## Oryctolagus cuniculus RDX, Radixin

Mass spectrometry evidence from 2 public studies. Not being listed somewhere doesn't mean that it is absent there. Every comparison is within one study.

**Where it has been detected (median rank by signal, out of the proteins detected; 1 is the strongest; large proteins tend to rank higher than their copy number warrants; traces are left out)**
  liver: rank 470 of 1100 (1 study)
  heart left ventricle: rank 940 of 4300 (1 study)
  liver (Oryctolagus cuniculus with Rabbit haemorrhagic disease virus): rank 570 of 1200 (1 study)